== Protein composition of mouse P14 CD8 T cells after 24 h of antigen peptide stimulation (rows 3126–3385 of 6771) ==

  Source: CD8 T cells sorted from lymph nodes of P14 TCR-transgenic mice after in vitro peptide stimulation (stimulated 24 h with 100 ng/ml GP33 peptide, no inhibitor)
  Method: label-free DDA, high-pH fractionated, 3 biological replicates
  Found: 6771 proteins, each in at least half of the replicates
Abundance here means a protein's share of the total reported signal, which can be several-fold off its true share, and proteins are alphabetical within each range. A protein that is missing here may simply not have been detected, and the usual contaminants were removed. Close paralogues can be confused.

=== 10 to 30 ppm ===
Acot13 (Acyl-coenzyme A thioesterase 13) [Q9CQR4]; Acss1 (Acetyl-coenzyme A synthetase 2-like, mitochondrial) [Q99NB1]; Actr5 (Actin-related protein 5) [Q80US4]; Adgre5 (Adhesion G protein-coupled receptor E5) [Q9Z0M6]; Adissp (Adipose-secreted signaling protein) [Q9D1K7]; Ago1 (Protein argonaute-1) [Q8CJG1]; Alcam (CD166 antigen) [Q61490]; Anapc5 (Anaphase-promoting complex subunit 5) [Q8BTZ4]; Apoo (MICOS complex subunit Mic26) [Q9DCZ4]; Arfrp1 (ADP-ribosylation factor-related protein 1) [Q8BXL7]; Arhgap11a (Rho GTPase-activating protein 11A) [Q80Y19]; Arid1b (AT-rich interactive domain-containing protein 1B) [E9Q4N7]; Arl14ep (ARL14 effector protein) [Q8BIX3]; Arpc1a (Actin-related protein 2/3 complex subunit 1A) [Q9R0Q6]; Arpc5l (Actin-related protein 2/3 complex subunit 5-like protein) [Q9D898]; As3mt (Arsenite methyltransferase) [Q91WU5]; Atad2b (ATPase family, AAA domain containing 2B) [E9Q166]; Atp11b (Phospholipid-transporting ATPase IF) [Q6DFW5]; Atp11c (Phospholipid-transporting ATPase 11C) [Q9QZW0]; Atp6ap1 (V-type proton ATPase subunit S1) [Q9R1Q9]; Atp6ap2 (Renin receptor) [Q9CYN9]; B2m (Beta-2-microglobulin) [P01887]; Bag2 (BAG family molecular chaperone regulator 2) [Q91YN9]; Bard1 (BRCA1-associated RING domain protein 1) [O70445]; Bcl2l13 (Bcl-2-like protein 13) [P59017]; Bcor (BCL-6 corepressor) [Q8CGN4]; Bst2 (Bone marrow stromal antigen 2) [Q8R2Q8]; Camk2g (Calcium/calmodulin-dependent protein kinase type II subunit gamma) [Q923T9].
Card11 (Caspase recruitment domain-containing protein 11) [Q8CIS0]; Carmil2 (Capping protein, Arp2/3 and myosin-I linker protein 2) [Q3V3V9]; Casc3 (Protein CASC3) [Q8K3W3]; Casp6 (Caspase-6) [O08738]; Casp8ap2 (CASP8-associated protein 2) [Q9WUF3]; Ccdc93 (Coiled-coil domain-containing protein 93) [Q7TQK5]; Ccm2 (Cerebral cavernous malformations protein 2 homolog) [Q8K2Y9]; Ccr7 (C-C chemokine receptor type 7) [P47774]; Cd3g (T-cell surface glycoprotein CD3 gamma chain) [P11942]; Cd8a (T-cell surface glycoprotein CD8 alpha chain) [P01731]; Cenpc (Centromere protein C) [P49452]; Cep43 (Centrosomal protein 43) [Q66JX5]; Cfap298 (Cilia- and flagella-associated protein 298) [Q8BL95]; Chuk (Inhibitor of nuclear factor kappa-B kinase subunit alpha) [Q60680]; Cit (Citron Rho-interacting kinase) [P49025]; Ciz1 (CDKN1A interacting zinc finger protein 1) [A2AN61]; Clcc1 (Chloride channel CLIC-like protein 1) [Q99LI2]; Clec2d (C-type lectin domain family 2 member D) [Q91V08]; Cnot7 (CCR4-NOT transcription complex subunit 7) [Q60809]; Cnot8 (CCR4-NOT transcription complex subunit 8) [Q9D8X5]; Cog2 (Conserved oligomeric Golgi complex subunit 2) [Q921L5]; Cog3 (Conserved oligomeric Golgi complex subunit 3) [Q8CI04]; Comtd1 (Catechol O-methyltransferase domain-containing protein 1) [Q8BIG7]; Cryl1 (Lambda-crystallin homolog) [Q99KP3]; Cryzl1 (Quinone oxidoreductase-like protein 1) [Q921W4]; Ctdspl2 (CTD small phosphatase-like protein 2) [Q8BG15]; Cyld (Ubiquitin carboxyl-terminal hydrolase CYLD) [Q80TQ2]; Cyp20a1 (Cytochrome P450 20A1) [Q8BKE6].
Cyth4 (Cytohesin-4) [Q80YW0]; Czib (CXXC motif containing zinc binding protein) [Q8BHG2]; D8Ertd738e (Leydig cell tumor 10 kDa protein homolog) [Q8R1F0]; Dennd4a (DENN domain containing 4A) [E9Q8V6]; Dgkz (Diacylglycerol kinase zeta) [Q80UP3]; Dguok (Deoxyguanosine kinase, mitochondrial) [Q9QX60]; Dhcr24 (Delta(24)-sterol reductase) [Q8VCH6]; Dhrs1 (Dehydrogenase/reductase SDR family member 1) [Q99L04]; Dhrs7 (Dehydrogenase/reductase SDR family member 7) [Q9CXR1]; Dph6 (Diphthine--ammonia ligase) [Q9CQ28]; Echdc1 (Ethylmalonyl-CoA decarboxylase) [Q9D9V3]; Ehmt1 (Histone-lysine N-methyltransferase EHMT1) [Q5DW34]; Emc2 (ER membrane protein complex subunit 2) [Q9CRD2]; Emc3 (ER membrane protein complex subunit 3) [Q99KI3]; Emc7 (Endoplasmic reticulum membrane protein complex subunit 7) [Q9EP72]; Enpp4 (Bis(5'-adenosyl)-triphosphatase enpp4) [Q8BTJ4]; Eral1 (GTPase Era, mitochondrial) [Q9CZU4]; Eri1 (3'-5' exoribonuclease 1) [Q7TMF2]; Exoc3 (Exocyst complex component 3) [Q6KAR6]; Exoc8 (Exocyst complex component 8) [Q6PGF7]; Fancd2 (Fanconi anemia group D2 protein homolog) [Q80V62]; Fastkd2 (FAST kinase domain-containing protein 2, mitochondrial) [Q922E6]; Foxo1 (Forkhead box protein O1) [Q9R1E0]; Fpgs (Folylpolyglutamate synthase, mitochondrial) [P48760]; Gaa (Lysosomal alpha-glucosidase) [P70699]; Galnt2 (Polypeptide N-acetylgalactosaminyltransferase 2) [Q6PB93]; Gcat (2-amino-3-ketobutyrate coenzyme A ligase, mitochondrial) [O88986]; Gcc2 (GRIP and coiled-coil domain-containing protein 2) [Q8CHG3].
Gclm (Glutamate--cysteine ligase regulatory subunit) [O09172]; Gemin6 (Gem-associated protein 6) [Q9CX53]; Gfm2 (Ribosome-releasing factor 2, mitochondrial) [Q8R2Q4]; Ghitm (Growth hormone-inducible transmembrane protein) [Q91VC9]; Gk (Glycerol kinase) [Q64516]; Gle1 (mRNA export factor GLE1) [Q8R322]; Gpatch8 (G patch domain-containing protein 8) [A2A6A1]; Gpn1 (GPN-loop GTPase 1) [Q8VCE2]; Gripap1 (GRIP1-associated protein 1) [Q8VD04]; Gtf3c2 (General transcription factor 3C polypeptide 2) [Q8BL74]; Gtse1 (G2 and S phase-expressed protein 1) [Q8R080]; Hagh (Hydroxyacylglutathione hydrolase, mitochondrial) [Q99KB8]; Haus1 (HAUS augmin-like complex subunit 1) [Q8BHX1]; Hax1 (HCLS1-associated protein X-1) [O35387]; Hdhd5 (Haloacid dehalogenase-like hydrolase domain-containing 5) [Q91WM2]; Helb (DNA helicase B) [Q6NVF4]; Hltf (Helicase-like transcription factor) [Q6PCN7]; Hmgcr (3-hydroxy-3-methylglutaryl-coenzyme A reductase) [Q01237]; Hmgn5 (High mobility group nucleosome-binding domain-containing protein 5) [Q9JL35]; Hook3 (Protein Hook homolog 3) [Q8BUK6]; Htra2 (Serine protease HTRA2, mitochondrial) [Q9JIY5]; Iah1 (Isoamyl acetate-hydrolyzing esterase 1 homolog) [Q9DB29]; Ifit1 (Antiviral innate immune response effector IFIT1) [Q64282]; Ikbkg (NF-kappa-B essential modulator) [O88522]; Il2rg (Cytokine receptor common subunit gamma) [P34902]; Ints12 (Integrator complex subunit 12) [Q9D168]; Ipcef1 (Interactor protein for cytohesin exchange factors 1) [Q5DU31]; Irf2bpl (Probable E3 ubiquitin-protein ligase IRF2BPL) [Q8K3X4].
Itgb7 (Integrin beta-7) [P26011]; Itpr1 (Inositol 1,4,5-trisphosphate-gated calcium channel ITPR1) [P11881]; Junb (Transcription factor JunB) [P09450]; Kdm2a (Lysine-specific demethylase 2A) [P59997]; Keap1 (Kelch-like ECH-associated protein 1) [Q9Z2X8]; Kin (DNA/RNA-binding protein KIN17) [Q8K339]; Knl1 (Outer kinetochore KNL1 complex subunit KNL1) [Q66JQ7]; Kti12 (Protein KTI12 homolog) [Q9D1R2]; Lnpk (Endoplasmic reticulum junction formation protein lunapark) [Q7TQ95]; Lpcat4 (Lysophospholipid acyltransferase LPCAT4) [Q6NVG1]; Lrrc8c (Volume-regulated anion channel subunit LRRC8C) [Q8R502]; Macrod1 (ADP-ribose glycohydrolase MACROD1) [Q922B1]; Man2b1 (Lysosomal alpha-mannosidase) [O09159]; Mbd3 (Methyl-CpG-binding domain protein 3) [Q9Z2D8]; Med17 (Mediator of RNA polymerase II transcription subunit 17) [Q8VCD5]; Melk (Maternal embryonic leucine zipper kinase) [Q61846]; Mideas (Mitotic deacetylase associated SANT domain protein) [E9Q2I4]; Mob4 (MOB-like protein phocein) [Q6PEB6]; Morc2a (ATPase MORC2A) [Q69ZX6]; Mpc2 (Mitochondrial pyruvate carrier 2) [Q9D023]; Mrpl16 (Large ribosomal subunit protein uL16m) [Q99N93]; Mrpl22 (Large ribosomal subunit protein uL22m) [Q8BU88]; Mrpl23 (Large ribosomal subunit protein uL23m) [O35972]; Mrpl27 (Large ribosomal subunit protein bL27m) [Q99N92]; Mrpl3 (Large ribosomal subunit protein uL3m) [Q99N95]; Mrpl47 (Large ribosomal subunit protein uL29m) [Q8K2Y7]; Mrpl58 (Large ribosomal subunit protein mL62) [Q8R035]; Mta3 (Metastasis-associated protein MTA3) [Q924K8].
Mvb12a (Multivesicular body subunit 12A) [Q78HU3]; Myl12a (Myosin, light chain 12A, regulatory, non-sarcomeric) [Q6ZWQ9]; Nacc1 (Nucleus accumbens-associated protein 1) [Q7TSZ8]; Nbn (Nibrin) [Q9R207]; Ncstn (Nicastrin) [P57716]; Ndufaf7 (Protein arginine methyltransferase NDUFAF7, mitochondrial) [Q9CWG8]; Ndufb11 (NADH dehydrogenase [ubiquinone] 1 beta subcomplex subunit 11, mitochondrial) [O09111]; Ndufb5 (NADH dehydrogenase [ubiquinone] 1 beta subcomplex subunit 5, mitochondrial) [Q9CQH3]; Nelfcd (Negative elongation factor D) [Q922L6]; Nfatc2ip (NFATC2-interacting protein) [O09130]; Nfkbib (NF-kappa-B inhibitor beta) [Q60778]; Nfrkb (Nuclear factor related to kappa-B-binding protein) [Q6PIJ4]; Noa1 (Nitric oxide-associated protein 1) [Q9JJG9]; Nsmce1 (Non-structural maintenance of chromosomes element 1 homolog) [Q9D720]; Ntan1 (Protein N-terminal asparagine amidohydrolase) [Q64311]; Osbpl9 (Oxysterol-binding protein-related protein 9) [A2A8Z1]; P01851 (T-cell receptor beta-2 chain C region); P4ha2 (Prolyl 4-hydroxylase subunit alpha-2) [Q60716]; Pacsin1 (Protein kinase C and casein kinase substrate in neurons protein 1) [Q61644]; Pan3 (PAN2-PAN3 deadenylation complex subunit Pan3) [Q640Q5]; Pdhx (Pyruvate dehydrogenase protein X component, mitochondrial) [Q8BKZ9]; Pdlim2 (PDZ and LIM domain protein 2) [Q8R1G6]; Pfkfb3 (6-phosphofructo-2-kinase/fructose-2, 6-biphosphatase 3 splice variant 4) [Q3U3S6]; Pgam5 (Serine/threonine-protein phosphatase PGAM5, mitochondrial) [Q8BX10]; Pgm3 (Phosphoacetylglucosamine mutase) [Q9CYR6]; Pigt (GPI-anchor transamidase component PIGT) [Q8BXQ2]; Pip4k2c (Phosphatidylinositol 5-phosphate 4-kinase type-2 gamma) [Q91XU3]; Pip5k1a (Phosphatidylinositol 4-phosphate 5-kinase type-1 alpha) [P70182].
Pisd (Phosphatidylserine decarboxylase proenzyme, mitochondrial) [Q8BSF4]; Pithd1 (PITH domain-containing protein 1) [Q8BWR2]; Plcg2 (1-phosphatidylinositol 4,5-bisphosphate phosphodiesterase gamma-2) [Q8CIH5]; Poglut2 (Protein O-glucosyltransferase 2) [Q9JHP7]; Ppfia1 (Ppfia1 protein) [B2RXW8]; Ppox (Protoporphyrinogen oxidase) [P51175]; Ppp1cc (Serine/threonine-protein phosphatase PP1-gamma catalytic subunit) [P63087]; Prex1 (Phosphatidylinositol 3,4,5-trisphosphate-dependent Rac exchanger 1 protein) [Q69ZK0]; Prpf39 (Pre-mRNA-processing factor 39) [Q8K2Z2]; Prrc2b (Protein PRRC2B) [Q7TPM1]; Ptcd2 (Pentatricopeptide repeat-containing protein 2, mitochondrial) [Q8R3K3]; Ptges2 (Prostaglandin E synthase 2) [Q8BWM0]; Pum2 (Pumilio homolog 2) [Q80U58]; Q6PIU9 (Uncharacterized protein FLJ45252 homolog); Q8R3Y5 (Uncharacterized protein C19orf47 homolog); Rab9a (Ras-related protein Rab-9A) [Q9R0M6]; Rabepk (Rab9 effector protein with kelch motifs) [Q8VCH5]; Rabl6 (Rab-like protein 6) [Q5U3K5]; Rai1 (Retinoic acid-induced protein 1) [Q61818]; Rcn1 (Reticulocalbin-1) [Q05186]; Reps1 (RalBP1-associated Eps domain-containing protein 1) [O54916]; Rsbn1l (Round spermatid basic protein 1-like) [D3Z0K6]; Rtf2 (Replication termination factor 2) [Q99K95]; Rwdd4 (RWD domain-containing protein 4) [Q9CPR1]; Sacs (Sacsin) [Q9JLC8]; Scfd2 (Sec1 family domain-containing protein 2) [Q8BTY8]; Sde2 (Splicing regulator SDE2) [Q8K1J5]; Sdhc (Succinate dehydrogenase cytochrome b560 subunit, mitochondrial) [Q9CZB0].
Sel1l (Protein sel-1 homolog 1) [Q9Z2G6]; Serpinb1a (Leukocyte elastase inhibitor A) [Q9D154]; Shoc2 (Leucine-rich repeat protein SHOC-2) [O88520]; Slc25a20 (Mitochondrial carnitine/acylcarnitine carrier protein) [Q9Z2Z6]; Slc7a6os (Probable RNA polymerase II nuclear localization protein SLC7A6OS) [Q7TPE5]; Smad3 (Mothers against decapentaplegic homolog 3) [Q8BUN5]; Smap2 (Stromal membrane-associated protein 2) [Q7TN29]; Smarcal1 (SWI/SNF-related matrix-associated actin-dependent regulator of chromatin subfamily A-like protein 1) [Q8BJL0]; Smg7 (Nonsense-mediated mRNA decay factor SMG7) [Q5RJH6]; Snap23 (Synaptosomal-associated protein 23) [O09044]; Spg21 (Maspardin) [Q9CQC8]; Spin1 (Spindlin-1) [Q61142]; Srcap (Snf2-related CREBBP activator protein) [A0A087WNX7]; Srgap2 (SLIT-ROBO Rho GTPase-activating protein 2) [Q91Z67]; Stau1 (Double-stranded RNA-binding protein Staufen homolog 1) [Q9Z108]; Stk38l (Serine/threonine-protein kinase 38-like) [Q7TSE6]; Strip1 (Striatin-interacting protein 1) [Q8C079]; Stx5 (Syntaxin-5) [Q8K1E0]; Sun1 (SUN domain-containing protein 1) [Q9D666]; Syne2 (Nesprin-2) [Q6ZWQ0]; Tax1bp1 (Tax1-binding protein 1 homolog) [Q3UKC1]; Tbc1d10c (Carabin) [Q8C9V1]; Tbc1d17 (TBC1 domain family member 17) [Q8BYH7]; Tbce (Tubulin-specific chaperone E) [Q8CIV8]; Tdrd3 (Tudor domain-containing protein 3) [Q91W18]; Tfap4 (Activator protein 4) [Q9JIZ5]; Tgfb1 (Transforming growth factor beta-1 proprotein) [P04202]; Them6 (Protein THEM6) [Q80ZW2].
Tk1 (Thymidine kinase, cytosolic) [P04184]; Tmco1 (Calcium load-activated calcium channel) [Q921L3]; Tmppe (Transmembrane protein with metallophosphoesterase domain) [D3Z286]; Tnrc6b (Trinucleotide repeat-containing gene 6B protein) [Q8BKI2]; Tpp1 (Tripeptidyl-peptidase 1) [O89023]; Tprkb (EKC/KEOPS complex subunit Tprkb) [Q8QZZ7]; Trappc11 (Trafficking protein particle complex subunit 11) [B2RXC1]; Trappc3 (Trafficking protein particle complex subunit 3) [O55013]; Trim27 (Zinc finger protein RFP) [Q62158]; Trim56 (E3 ubiquitin-protein ligase TRIM56) [Q80VI1]; Tti1 (TELO2-interacting protein 1 homolog) [Q91V83]; Tut4 (Terminal uridylyltransferase 4) [B2RX14]; Twnk (Twinkle mtDNA helicase) [Q8CIW5]; Uba5 (Ubiquitin-like modifier-activating enzyme 5) [Q8VE47]; Ube2g1 (Ubiquitin-conjugating enzyme E2 G1) [P62254]; Ubxn1 (UBX domain-containing protein 1) [Q922Y1]; Uck1 (Uridine-cytidine kinase 1) [P52623]; Ufd1 (Ubiquitin recognition factor in ER-associated degradation protein 1) [P70362]; Uprt (Uracil phosphoribosyltransferase homolog) [B1AVZ0]; Uqcc2 (Ubiquinol-cytochrome c reductase complex assembly factor 2) [Q9CQY6]; Uri1 (Unconventional prefoldin RPB5 interactor) [Q3TLD5]; Urod (Uroporphyrinogen decarboxylase) [P70697]; Usp16 (Ubiquitin carboxyl-terminal hydrolase 16) [Q99LG0]; Vamp8 (Vesicle-associated membrane protein 8) [O70404]; Vps11 (Vacuolar protein sorting-associated protein 11 homolog) [Q91W86]; Vps52 (Vacuolar protein sorting-associated protein 52 homolog) [Q8C754]; Vps53 (Vacuolar protein sorting-associated protein 53 homolog) [Q8CCB4]; Wac (WW domain-containing adapter protein with coiled-coil) [Q924H7].
Washc4 (WASH complex subunit 4) [Q3UMB9]; Zfp292 (Zinc finger protein 292) [Q9Z2U2]; Zmat2 (Zinc finger matrin-type protein 2) [Q9CPW7]; Zmynd8 (Zinc finger, MYND-type containing 8) [Q3U1M7]; Znf148 (Zinc finger protein 148) [Q61624]; Znf326 (DBIRD complex subunit ZNF326) [O88291]; Znf330 (Zinc finger protein 330) [Q922H9]; Zwilch (Protein zwilch homolog) [Q8R060].